## Single-cell proteomes of cisplatin-surviving versus parental human PC3 prostate cancer cells

PC3 is an androgen-independent human prostate adenocarcinoma cell line. Here the cells were exposed to cisplatin, a platinum drug that cross-links DNA, at roughly the dose that halves growth, for 72 h and then allowed to recover in fresh medium for 10 days. The cells that survive are giant, polyaneuploid cells, often with several nuclei, that are much larger than untreated cells (about 45–102 µm versus 22–25 µm across). Individual cells of each kind were dispensed into wells, digested and measured by label-free data-independent acquisition mass spectrometry.

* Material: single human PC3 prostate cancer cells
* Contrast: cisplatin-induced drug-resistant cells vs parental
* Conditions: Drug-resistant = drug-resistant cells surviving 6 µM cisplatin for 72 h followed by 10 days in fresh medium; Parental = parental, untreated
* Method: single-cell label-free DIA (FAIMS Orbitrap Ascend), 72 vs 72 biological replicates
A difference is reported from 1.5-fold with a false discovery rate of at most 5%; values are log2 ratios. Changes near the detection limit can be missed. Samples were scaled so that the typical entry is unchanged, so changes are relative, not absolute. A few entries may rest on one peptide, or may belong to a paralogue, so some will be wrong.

Of 1420 proteins tested, 166 were higher and 91 lower in “Drug-resistant” than in “Parental”.

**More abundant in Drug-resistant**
ATP synthase peripheral stalk subunit OSCP, mitochondrial (ATP5PO) [P48047]: +3.5, 71/71 agree; 26S proteasome non-ATPase regulatory subunit 14 (PSMD14) [O00487]: +3.2, 71/71 agree; PDZ and LIM domain protein 5 (PDLIM5) [Q96HC4]: +3.1, 63/71 agree; Large ribosomal subunit protein eL14 (RPL14) [P50914]: +2.9, 53/71 agree; DnaJ homolog subfamily B member 1 (DNAJB1) [P25685]: +2.8, 58/62 agree; Pyruvate dehydrogenase E1 component subunit alpha, somatic form, mitochondrial (PDHA1) [P08559]: +2.8, 70/70 agree; Dolichol-phosphate mannosyltransferase subunit 1 (DPM1) [O60762]: +2.6, 53/53 agree; Tubulin beta-2A chain (TUBB2A) [Q13885]: +2.4, 60/62 agree; Small ribosomal subunit protein eS24 (RPS24) [P62847]: +2.4, 62/62 agree; Tubulin beta-3 chain (TUBB3) [Q13509]: +2.4, 59/66 agree; Zyxin (ZYX) [Q15942]: +2.1, 55/59 agree; Tubulin beta-4B chain (TUBB4B) [P68371]: +2.1, 69/71 agree; Peptidyl-prolyl cis-trans isomerase H (PPIH) [O43447]: +2.1, 67/69 agree; Biliverdin reductase A (BLVRA) [P53004]: +2.0, 57/60 agree; Plastin-1 (PLS1) [Q14651]: +2.0, 49/56 agree; T-complex protein 1 subunit epsilon (CCT5) [P48643]: +1.9, 56/58 agree.
Nonsense-mediated mRNA decay factor SMG8 (SMG8) [Q8ND04]: +1.9, 42/46 agree; Heterogeneous nuclear ribonucleoprotein M (HNRNPM) [P52272]: +1.9, 72/72 agree; Tubulin beta chain (TUBB) [P07437]: +1.9, 67/72 agree; Importin subunit alpha-4 (KPNA3) [O00505]: +1.9, 66/71 agree; Ribose-phosphate pyrophosphokinase 2 (PRPS2) [P11908]: +1.8, 51/56 agree; Tubulin alpha-1B chain (TUBA1B) [P68363]: +1.8, 66/71 agree; Radixin (RDX) [P35241]: +1.8, 53/55 agree; Small ribosomal subunit protein eS25 (RPS25) [P62851]: +1.7, 59/61 agree; RNA-binding protein 3 (RBM3) [P98179]: +1.7, 55/58 agree; Alcohol dehydrogenase class-3 (ADH5) [P11766]: +1.7, 72/72 agree; Actin, cytoplasmic 1 (ACTB) [P60709]: +1.7, 71/72 agree; Large ribosomal subunit protein eL13 (RPL13) [P26373]: +1.7, 68/72 agree; ATP synthase F(1) complex subunit alpha, mitochondrial (ATP5F1A) [P25705]: +1.7, 72/72 agree; Galectin-8 (LGALS8) [O00214]: +1.7, 54/58 agree; Ferritin heavy chain (FTH1) [P02794]: +1.7, 32/36 agree; Dolichyl-diphosphooligosaccharide--protein glycosyltransferase subunit DAD1 (DAD1) [P61803]: +1.6, 62/66 agree.
Small ribosomal subunit protein uS11 (RPS14) [P62263]: +1.6, 61/64 agree; RNA-binding protein Raly (RALY) [Q9UKM9]: +1.6, 70/72 agree; Small ribosomal subunit protein uS5 (RPS2) [P15880]: +1.6, 52/53 agree; Tubulin beta 8B (TUBB8B) [A6NNZ2]: +1.6, 63/67 agree; Beta-actin-like protein 2 (ACTBL2) [Q562R1]: +1.6, 61/72 agree; Pyruvate kinase PKM (PKM) [P14618]: +1.5, 54/63 agree; Glutathione S-transferase omega-1 (GSTO1) [P78417]: +1.5, 51/55 agree; Large ribosomal subunit protein uL24 (RPL26) [P61254]: +1.5, 64/68 agree; Large ribosomal subunit protein eL24 (RPL24) [P83731]: +1.5, 61/69 agree; Protein CDV3 homolog (CDV3) [Q9UKY7]: +1.5, 64/67 agree; Beta-enolase (ENO3) [P13929]: +1.5, 50/54 agree; Ras-related protein Rab-27B (RAB27B) [O00194]: +1.5, 52/68 agree; Adenylate kinase 2, mitochondrial (AK2) [P54819]: +1.5, 54/58 agree; Large ribosomal subunit protein eL38 (RPL38) [P63173]: +1.5, 56/68 agree; ATP-dependent RNA helicase DDX42 (DDX42) [Q86XP3]: +1.5, 52/54 agree; Nucleoporin NUP188 (NUP188) [Q5SRE5]: +1.5, 61/65 agree.
NAD(P)H dehydrogenase [quinone] 1 (NQO1) [P15559]: +1.5, 64/66 agree; Heterogeneous nuclear ribonucleoproteins A2/B1 (HNRNPA2B1) [P22626]: +1.5, 72/72 agree; Creatine kinase U-type, mitochondrial (CKMT1A) [P12532]: +1.5, 51/56 agree; Cytosol aminopeptidase (LAP3) [P28838]: +1.5, 67/71 agree; Abl interactor 1 (ABI1) [Q8IZP0]: +1.4, 42/58 agree; Pre-mRNA-splicing factor SPF27 (BCAS2) [O75934]: +1.4, 59/70 agree; Actin, alpha cardiac muscle 1 (ACTC1) [P68032]: +1.4, 67/67 agree; High mobility group protein B3 (HMGB3) [O15347]: +1.4, 48/64 agree; Large ribosomal subunit protein uL30 (RPL7) [P18124]: +1.4, 69/72 agree; Elongation factor 1-delta (EEF1D) [P29692]: +1.4, 54/59 agree; Casein kinase II subunit beta (CSNK2B) [P67870]: +1.4, 38/41 agree; Elongation factor 1-beta (EEF1B2) [P24534]: +1.4, 63/70 agree; T-complex protein 1 subunit beta (CCT2) [P78371]: +1.4, 54/59 agree; Epsin-1 (EPN1) [Q9Y6I3]: +1.4, 65/70 agree; Large ribosomal subunit protein eL43 (RPL37A) [P61513]: +1.3, 54/55 agree; Aminoacyl tRNA synthase complex-interacting multifunctional protein 1 (AIMP1) [Q12904]: +1.3, 70/72 agree.
Hsp90 co-chaperone Cdc37 (CDC37) [Q16543]: +1.3, 50/60 agree; Histone H2B type 2-K1 (H2BK1) [A0A2R8Y619]: +1.3, 70/72 agree; Eukaryotic translation initiation factor 3 subunit K (EIF3K) [Q9UBQ5]: +1.3, 50/60 agree; Large ribosomal subunit protein uL1 (RPL10A) [P62906]: +1.3, 49/49 agree; Thymidylate synthase (TYMS) [P04818]: +1.3, 48/49 agree; Renin receptor (ATP6AP2) [O75787]: +1.3, 55/71 agree; Heterogeneous nuclear ribonucleoprotein U (HNRNPU) [Q00839]: +1.3, 70/71 agree; Large ribosomal subunit protein uL14 (RPL23) [P62829]: +1.2, 61/71 agree; BolA-like protein 2 (BOLA2) [Q9H3K6]: +1.2, 40/45 agree; Large ribosomal subunit protein uL15 (RPL27A) [P46776]: +1.2, 61/69 agree; CAAX prenyl protease 1 homolog (ZMPSTE24) [O75844]: +1.2, 66/70 agree; Peroxiredoxin-1 (PRDX1) [Q06830]: +1.2, 57/72 agree; Large ribosomal subunit protein uL4 (RPL4) [P36578]: +1.2, 54/59 agree; Vimentin (VIM) [P08670]: +1.2, 69/72 agree; Parkinson disease protein 7 (PARK7) [Q99497]: +1.2, 44/44 agree; Uridine phosphorylase 1 (UPP1) [Q16831]: +1.1, 54/62 agree.
Small ribosomal subunit protein eS1 (RPS3A) [P61247]: +1.1, 62/70 agree; CUGBP Elav-like family member 1 (CELF1) [Q92879]: +1.1, 52/72 agree; GTP-binding nuclear protein Ran (RAN) [P62826]: +1.1, 51/71 agree; Adapter SH3BGRL (SH3BGRL) [O75368]: +1.1, 59/68 agree; Elongation factor 1-alpha 2 (EEF1A2) [Q05639]: +1.1, 62/72 agree; tRNA (guanine(26)-N(2))-dimethyltransferase (TRMT1) [Q9NXH9]: +1.1, 52/57 agree; 26S proteasome non-ATPase regulatory subunit 12 (PSMD12) [O00232]: +1.1, 66/70 agree; Myristoylated alanine-rich C-kinase substrate (MARCKS) [P29966]: +1.1, 64/72 agree; Transcription factor JunB (JUNB) [P17275]: +1.1, 37/41 agree; Protein transport protein Sec61 subunit beta (SEC61B) [P60468]: +1.0, 58/69 agree; Histone H2A type 1-B/E (H2AC4) [P04908]: +1.0, 69/72 agree; L-lactate dehydrogenase A chain (LDHA) [P00338]: +1.0, 55/64 agree; ADP/ATP translocase 1 (SLC25A4) [P12235]: +1.0, 71/72 agree; Integrin beta-4 (ITGB4) [P16144]: +1.0, 45/60 agree; UDP-glucose:glycoprotein glucosyltransferase 1 (UGGT1) [Q9NYU2]: +1.0, 63/71 agree; Clathrin interactor 1 (CLINT1) [Q14677]: +1.0, 51/57 agree.
Leukocyte surface antigen CD47 (CD47) [Q08722]: +1.0, 54/57 agree; Probable ATP-dependent RNA helicase DDX5 (DDX5) [P17844]: +1.0, 62/72 agree; NADP-dependent malic enzyme (ME1) [P48163]: +1.0, 49/67 agree; Plastin-3 (PLS3) [P13797]: +1.0, 37/46 agree; DNA polymerase delta subunit 2 (POLD2) [P49005]: +1.0, 60/66 agree; Serine/arginine-rich splicing factor 6 (SRSF6) [Q13247]: +0.9, 70/72 agree; Mitochondrial carrier homolog 1 (MTCH1) [Q9NZJ7]: +0.9, 39/47 agree; rRNA 2'-O-methyltransferase fibrillarin (FBL) [P22087]: +0.9, 68/72 agree; Eukaryotic peptide chain release factor GTP-binding subunit ERF3B (GSPT2) [Q8IYD1]: +0.9, 52/63 agree; T-complex protein 1 subunit alpha (TCP1) [P17987]: +0.9, 58/72 agree; Brain acid soluble protein 1 (BASP1) [P80723]: +0.9, 44/51 agree; Small ribosomal subunit protein mS27 (MRPS27) [Q92552]: +0.9, 60/72 agree; LIM domain and actin-binding protein 1 (LIMA1) [Q9UHB6]: +0.9, 53/71 agree; Ras-related protein Ral-B (RALB) [P11234]: +0.9, 64/72 agree; Transmembrane protein 40 (TMEM40) [Q8WWA1]: +0.9, 48/61 agree; Haloacid dehalogenase-like hydrolase domain-containing 5 (HDHD5) [Q9BXW7]: +0.9, 57/72 agree.
C-1-tetrahydrofolate synthase, cytoplasmic (MTHFD1) [P11586]: +0.8, 64/72 agree; Vacuolar protein sorting-associated protein 35 (VPS35) [Q96QK1]: +0.8, 65/72 agree; Small ribosomal subunit protein uS19 (RPS15) [P62841]: +0.8, 47/48 agree; Ladinin-1 (LAD1) [O00515]: +0.8, 69/72 agree; Unconventional myosin-Ie (MYO1E) [Q12965]: +0.8, 46/50 agree; WD repeat-containing protein 36 (WDR36) [Q8NI36]: +0.8, 69/72 agree; Lysosomal alpha-glucosidase (GAA) [P10253]: +0.8, 52/62 agree; 6-phosphogluconate dehydrogenase, decarboxylating (PGD) [P52209]: +0.8, 38/46 agree; Polypeptide N-acetylgalactosaminyltransferase 2 (GALNT2) [Q10471]: +0.8, 48/68 agree; Sterol-4-alpha-carboxylate 3-dehydrogenase, decarboxylating (NSDHL) [Q15738]: +0.8, 57/70 agree; U2 small nuclear ribonucleoprotein B'' (SNRPB2) [P08579]: +0.8, 66/72 agree; Large ribosomal subunit protein uL14m (MRPL14) [Q6P1L8]: +0.8, 31/42 agree; Lysophospholipase-like protein 1 (LYPLAL1) [Q5VWZ2]: +0.8, 57/72 agree; RNA cytosine C(5)-methyltransferase NSUN2 (NSUN2) [Q08J23]: +0.8, 63/68 agree; Survival of motor neuron-related-splicing factor 30 (SMNDC1) [O75940]: +0.8, 66/69 agree; GTP-binding protein 4 (GTPBP4) [Q9BZE4]: +0.8, 51/68 agree.
Oxysterol-binding protein 1 (OSBP) [P22059]: +0.8, 61/72 agree; Small nuclear ribonucleoprotein-associated proteins B and B' (SNRPB) [P14678]: +0.8, 53/72 agree; DENN domain-containing protein 5B (DENND5B) [Q6ZUT9]: +0.8, 46/64 agree; Large ribosomal subunit protein uL2 (RPL8) [P62917]: +0.7, 69/72 agree; Alpha-enolase (ENO1) [P06733]: +0.7, 59/72 agree; Carbonyl reductase [NADPH] 1 (CBR1) [P16152]: +0.7, 50/57 agree; Mitochondrial thiamine pyrophosphate carrier (SLC25A19) [Q9HC21]: +0.7, 57/71 agree; Heat shock protein HSP 90-beta (HSP90AB1) [P08238]: +0.7, 67/72 agree; Signal recognition particle subunit SRP72 (SRP72) [O76094]: +0.7, 57/72 agree; Chromatin accessibility complex protein 1 (CHRAC1) [Q9NRG0]: +0.7, 56/72 agree; Peroxiredoxin-4 (PRDX4) [Q13162]: +0.7, 56/72 agree; m7GpppX diphosphatase (DCPS) [Q96C86]: +0.7, 62/72 agree; Spermidine synthase (SRM) [P19623]: +0.7, 51/67 agree; Ras-related protein Rab-1B (RAB1B) [Q9H0U4]: +0.7, 56/69 agree; Hydroxysteroid dehydrogenase-like protein 2 (HSDL2) [Q6YN16]: +0.7, 60/72 agree; Small ribosomal subunit protein eS8 (RPS8) [P62241]: +0.7, 52/62 agree.
Proteasome subunit alpha type-1 (PSMA1) [P25786]: +0.7, 56/67 agree; T-complex protein 1 subunit zeta (CCT6A) [P40227]: +0.7, 66/72 agree; NADH dehydrogenase [ubiquinone] 1 alpha subcomplex assembly factor 2 (NDUFAF2) [Q8N183]: +0.7, 58/72 agree; Programmed cell death 1 ligand 1 (CD274) [Q9NZQ7]: +0.7, 52/72 agree; 60 kDa heat shock protein, mitochondrial (HSPD1) [P10809]: +0.7, 60/72 agree; Peroxiredoxin-2 (PRDX2) [P32119]: +0.7, 53/66 agree; Superkiller complex protein 8 (SKIC8) [Q9GZS3]: +0.7, 48/63 agree; Protein FAM107B (FAM107B) [Q9H098]: +0.7, 57/72 agree; Medium-chain acyl-CoA ligase ACSF2, mitochondrial (ACSF2) [Q96CM8]: +0.7, 51/71 agree; YTH domain-containing family protein 3 (YTHDF3) [Q7Z739]: +0.6, 61/71 agree; Putative nascent polypeptide-associated complex subunit alpha-like protein (NACA4P) [Q9BZK3]: +0.6, 44/61 agree; Small ribosomal subunit protein uS9 (RPS16) [P62249]: +0.6, 54/72 agree; Large ribosomal subunit protein eL19 (RPL19) [P84098]: +0.6, 62/67 agree; Glycerol-3-phosphate dehydrogenase, mitochondrial (GPD2) [P43304]: +0.6, 66/72 agree; Elongation factor 2 (EEF2) [P13639]: +0.6, 58/72 agree; Protein transport protein Sec61 subunit alpha isoform 1 (SEC61A1) [P61619]: +0.6, 35/46 agree.
Small ribosomal subunit protein uS8 (RPS15A) [P62244]: +0.6, 59/71 agree; Acidic leucine-rich nuclear phosphoprotein 32 family member A (ANP32A) [P39687]: +0.6, 29/33 agree; cAMP-dependent protein kinase type II-alpha regulatory subunit (PRKAR2A) [P13861]: +0.6, 68/72 agree; Lysine--tRNA ligase (KARS1) [Q15046]: +0.6, 54/72 agree; Ras-related protein Rab-11B (RAB11B) [Q15907]: +0.6, 65/72 agree.

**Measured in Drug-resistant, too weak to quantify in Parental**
Calumenin (CALU) [O43852]: 65/72 replicates.

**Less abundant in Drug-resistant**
Latexin (LXN) [Q9BS40]: -1.9, 42/47 agree; KIF-binding protein (KIFBP) [Q96EK5]: -1.8, 17/24 agree; Eukaryotic translation initiation factor 3 subunit I (EIF3I) [Q13347]: -1.7, 62/63 agree; Amyloid beta precursor like protein 2 (APLP2) [Q06481]: -1.3, 56/69 agree; Annexin A11 (ANXA11) [P50995]: -1.3, 52/55 agree; Glutamine--fructose-6-phosphate aminotransferase [isomerizing] 1 (GFPT1) [Q06210]: -1.3, 54/54 agree; Protein YIF1B (YIF1B) [Q5BJH7]: -1.2, 30/30 agree; Translation initiation factor eIF2B subunit alpha (EIF2B1) [Q14232]: -1.2, 59/71 agree; ATP-binding cassette sub-family F member 3 (ABCF3) [Q9NUQ8]: -1.1, 37/39 agree; Catenin delta-1 (CTNND1) [O60716]: -1.1, 65/67 agree; Reticulocalbin-1 (RCN1) [Q15293]: -1.1, 45/53 agree; Sphingosine-1-phosphate lyase 1 (SGPL1) [O95470]: -1.1, 70/72 agree; Galectin-1 (LGALS1) [P09382]: -1.1, 65/72 agree; Bifunctional phosphoribosylaminoimidazole carboxylase/phosphoribosylaminoimidazole succinocarboxamide synthetase (PAICS) [P22234]: -1.0, 49/49 agree; Ubiquitin carboxyl-terminal hydrolase 7 (USP7) [Q93009]: -1.0, 60/70 agree; Phosphoserine phosphatase (PSPH) [P78330]: -1.0, 67/72 agree; Ras-related GTP-binding protein C (RRAGC) [Q9HB90]: -1.0, 59/69 agree; S-adenosylhomocysteine hydrolase-like protein 1 (AHCYL1) [O43865]: -1.0, 60/62 agree; Amine oxidase [flavin-containing] A (MAOA) [P21397]: -1.0, 50/66 agree; Protein enabled homolog (ENAH) [Q8N8S7]: -0.9, 59/72 agree; Alpha-globin transcription factor CP2 (TFCP2) [Q12800]: -0.9, 54/57 agree; AP-1 complex subunit sigma-3 (AP1S3) [Q96PC3]: -0.9, 69/72 agree; Ribosome quality control complex subunit NEMF (NEMF) [O60524]: -0.9, 65/72 agree; Dysferlin (DYSF) [O75923]: -0.9, 38/43 agree.
Protein ERGIC-53 (LMAN1) [P49257]: -0.9, 35/44 agree; Septin-11 (SEPTIN11) [Q9NVA2]: -0.9, 56/72 agree; DnaJ homolog subfamily C member 11 (DNAJC11) [Q9NVH1]: -0.9, 62/70 agree; Splicing factor 3A subunit 3 (SF3A3) [Q12874]: -0.9, 36/48 agree; Peroxiredoxin-6 (PRDX6) [P30041]: -0.9, 52/58 agree; Ras GTPase-activating protein-binding protein 1 (G3BP1) [Q13283]: -0.8, 47/54 agree; DDB1- and CUL4-associated factor 7 (DCAF7) [P61962]: -0.8, 70/72 agree; Small ribosomal subunit protein eS12 (RPS12) [P25398]: -0.8, 58/72 agree; Ras-related protein Rap-2c (RAP2C) [Q9Y3L5]: -0.8, 68/71 agree; Immunoglobulin-binding protein 1 (IGBP1) [P78318]: -0.8, 54/64 agree; Cleavage stimulation factor subunit 2 (CSTF2) [P33240]: -0.8, 68/72 agree; D-3-phosphoglycerate dehydrogenase (PHGDH) [O43175]: -0.8, 36/41 agree; Axin interactor, dorsalization-associated protein (AIDA) [Q96BJ3]: -0.8, 55/71 agree; 14-3-3 protein epsilon (YWHAE) [P62258]: -0.8, 65/72 agree; Elongation factor Ts, mitochondrial (TSFM) [P43897]: -0.8, 51/61 agree; Haloacid dehalogenase-like hydrolase domain-containing protein 3 (HDHD3) [Q9BSH5]: -0.8, 68/72 agree; Splicing factor, proline- and glutamine-rich (SFPQ) [P23246]: -0.8, 55/66 agree; Long-chain fatty acid transport protein 4 (SLC27A4) [Q6P1M0]: -0.8, 68/72 agree; Unconventional myosin-Ic (MYO1C) [O00159]: -0.8, 65/72 agree; Septin-8 (SEPTIN8) [Q92599]: -0.8, 51/60 agree; Small ribosomal subunit protein uS2m (MRPS2) [Q9Y399]: -0.8, 40/57 agree; Small ribosomal subunit protein uS10 (RPS20) [P60866]: -0.8, 39/42 agree; Phosphatidylethanolamine-binding protein 1 (PEBP1) [P30086]: -0.8, 51/63 agree; Trafficking protein particle complex subunit 5 (TRAPPC5) [Q8IUR0]: -0.8, 46/60 agree.
Calpain-2 catalytic subunit (CAPN2) [P17655]: -0.7, 50/71 agree; CD59 glycoprotein (CD59) [P13987]: -0.7, 39/46 agree; Actin-related protein 3 (ACTR3) [P61158]: -0.7, 52/71 agree; Cleavage and polyadenylation specificity factor subunit 5 (NUDT21) [O43809]: -0.7, 53/64 agree; FAS-associated factor 2 (FAF2) [Q96CS3]: -0.7, 52/61 agree; Palmitoyl-protein thioesterase 1 (PPT1) [P50897]: -0.7, 59/72 agree; SUMO-activating enzyme subunit 1 (SAE1) [Q9UBE0]: -0.7, 42/47 agree; Poly(U)-binding-splicing factor PUF60 (PUF60) [Q9UHX1]: -0.7, 62/67 agree; KN motif and ankyrin repeat domain-containing protein 4 (KANK4) [Q5T7N3]: -0.7, 58/72 agree; Coactosin-like protein (COTL1) [Q14019]: -0.7, 57/72 agree; Heterogeneous nuclear ribonucleoprotein U-like protein 2 (HNRNPUL2) [Q1KMD3]: -0.7, 64/71 agree; Kinesin-1 heavy chain (KIF5B) [P33176]: -0.7, 67/72 agree; KRR1 small subunit processome component homolog (KRR1) [Q13601]: -0.7, 53/72 agree; N-acetyllactosaminide beta-1,3-N-acetylglucosaminyltransferase 3 (B3GNT3) [Q9Y2A9]: -0.7, 56/69 agree; Heat shock protein 105 kDa (HSPH1) [Q92598]: -0.7, 62/72 agree; Isovaleryl-CoA dehydrogenase, mitochondrial (IVD) [P26440]: -0.7, 67/72 agree; Eukaryotic translation initiation factor 3 subunit B (EIF3B) [P55884]: -0.7, 62/72 agree; Syndetin (VPS50) [Q96JG6]: -0.7, 54/58 agree; Small ribosomal subunit protein eS28 (RPS28) [P62857]: -0.7, 58/72 agree; Neutral cholesterol ester hydrolase 1 (NCEH1) [Q6PIU2]: -0.7, 40/42 agree; Protein phosphatase 1G (PPM1G) [O15355]: -0.7, 51/66 agree; Zinc phosphodiesterase ELAC protein 2 (ELAC2) [Q9BQ52]: -0.7, 62/72 agree; Proteasome subunit beta type-2 (PSMB2) [P49721]: -0.7, 55/60 agree; Midasin (MDN1) [Q9NU22]: -0.7, 58/72 agree.
S-adenosylmethionine synthase isoform type-2 (MAT2A) [P31153]: -0.6, 40/56 agree; Erlin-2 (ERLIN2) [O94905]: -0.6, 54/72 agree; Calcium uniporter protein, mitochondrial (MCU) [Q8NE86]: -0.6, 61/72 agree; BRO1 domain-containing protein BROX (BROX) [Q5VW32]: -0.6, 46/50 agree; Serine/arginine-rich splicing factor 2 (SRSF2) [Q01130]: -0.6, 55/72 agree; Cold shock domain-containing protein E1 (CSDE1) [O75534]: -0.6, 56/67 agree; Poly(rC)-binding protein 1 (PCBP1) [Q15365]: -0.6, 55/70 agree; Cullin-associated NEDD8-dissociated protein 1 (CAND1) [Q86VP6]: -0.6, 58/72 agree; Angio-associated migratory cell protein (AAMP) [Q13685]: -0.6, 48/49 agree; Aspartyl/asparaginyl beta-hydroxylase (ASPH) [Q12797]: -0.6, 65/67 agree; EH domain-containing protein 4 (EHD4) [Q9H223]: -0.6, 62/72 agree; Protein CIP2A (CIP2A) [Q8TCG1]: -0.6, 53/72 agree; RNA-binding protein 39 (RBM39) [Q14498]: -0.6, 48/54 agree; Isocitrate dehydrogenase [NAD] subunit alpha, mitochondrial (IDH3A) [P50213]: -0.6, 54/72 agree; Elongin-C (ELOC) [Q15369]: -0.6, 67/72 agree; Protein disulfide-isomerase A4 (PDIA4) [P13667]: -0.6, 69/72 agree; Nucleolin (NCL) [P19338]: -0.6, 58/71 agree; Nucleolar protein 58 (NOP58) [Q9Y2X3]: -0.6, 64/72 agree; 26S proteasome non-ATPase regulatory subunit 3 (PSMD3) [O43242]: -0.6, 59/72 agree.

The proteins higher in the surviving cells include several tubulin isoforms (TUBB, TUBB2A, TUBB3, TUBB4B, TUBA1B), actin-binding and focal adhesion proteins such as zyxin, PDLIM5, radixin and the plastins, and a set of ribosomal proteins, which fits a large, spread cell with an expanded cytoskeleton. Proteins lower in the survivors include galectin-1, catenin delta-1 and the ER lumen proteins reticulocalbin-1 and PDIA4. These are single cells with few peptides per protein, so individual very large fold changes should be read with caution.